Saccharomyces cerevisiae FRE1, Ferric/cupric reductase transmembrane component 1 [P32791]

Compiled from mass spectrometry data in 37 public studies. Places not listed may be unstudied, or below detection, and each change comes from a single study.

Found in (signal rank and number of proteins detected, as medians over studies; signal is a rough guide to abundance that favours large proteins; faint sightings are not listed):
• cultured cells; no. 1400 of 3400 (29 studies, middle half 940 to 1900)

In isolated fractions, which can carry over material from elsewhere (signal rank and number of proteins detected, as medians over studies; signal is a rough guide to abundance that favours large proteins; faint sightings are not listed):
• cultured cells, insoluble fraction; no. 360 of 3000 (2 studies, 250 to 470)
• cultured cells, vacuolar membrane; no. 380 of 2600 (1 study)
• cultured cells, chromatin; no. 550 of 4000 (1 study)
• cultured cells, vacuoles; no. 490 of 2100 (1 study)
• cultured cells, nucleus; no. 670 of 3400 (2 studies, 420 to 920)

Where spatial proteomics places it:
• plasma membrane; yeast cells

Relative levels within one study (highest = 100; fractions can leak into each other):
• fractions of cultured cells: ER membranes, Rtn1 immunoisolation 100, carbonate-washed membranes 83, crude membranes 49, whole 26
• fractions of cultured cells: 6,000 g pellet 100, 3,000 g pellet 86, 1,000 g pellet 85, 12,000 g pellet 82, down to 78,000 g pellet 10

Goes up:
• 2 h recovery vs YPE growth, wild type [Saccharomyces cerevisiae cells]: 3.4x (n=3)
• 8 mM DTT (2 h) vs untreated [whole-cell homogenate of Saccharomyces cerevisiae (strain SSY122) cells grown in SCD medium]: 2.5x (n=3)

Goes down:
• tunicamycin (4 h) vs untreated [wild-type Saccharomyces cerevisiae cells grown in SCD medium]: 3.7x (n=4)
• tunicamycin (4 h) vs untreated, in rpn4 deletion cells [wild-type Saccharomyces cerevisiae cells grown in SCD medium]: 2.2x (n=4)
• 42 °C for 30 min then recovery at 25 °C vs 25 °C [soluble fraction of Saccharomyces cerevisiae cultures]: 3.6x (n=3)
• Zeocin vs untreated, in wild-type cells [chromatin fraction of alpha-factor G1-arrested Saccharomyces cerevisiae cells]: 1.6x (n=3)
• 37 °C for 60 min vs 25 °C, wild type [Saccharomyces cerevisiae cells]: 2.4x (n=3)
• 42 °C for 60 min vs 25 °C, Hsf1-depleted Msn2/4-deleted cells [Saccharomyces cerevisiae cells]: 2.6x (n=3)
• 37 °C for 60 min vs 25 °C, Hsf1-depleted Msn2/4-deleted cells [Saccharomyces cerevisiae cells]: 2.9x (n=3)
• 41°C for 4 h vs 25°C, in wild-type [Saccharomyces cerevisiae BY4741 cells grown in YPD]: 2.3x (n=3)
• 2 h glycerol at 37°C vs glucose, wild type [Saccharomyces cerevisiae BY4741 cells]: 10x (n=4)
• desiccated and rehydrated soluble fraction vs total lysate [clarified lysate of Saccharomyces cerevisiae BY4742 cells from log-phase culture]: 4x (n=3)
• 2 ug/ml tunicamycin (3 h) vs untreated [whole-cell homogenate of Saccharomyces cerevisiae (strain SSY122) cells grown in SCD medium]: 1.9x (n=3)
• ethanol vs glucose as carbon source, wild type [Saccharomyces cerevisiae cells]: 2.5x (n=4)

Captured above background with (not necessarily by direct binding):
• eGFP-Atg8 pull-down (wild-type Ede1) vs untagged control [anti-GFP pull-downs from rapamycin-treated Saccharomyces cerevisiae cells]: quantified only in Atg8 with Ede1 (n=4)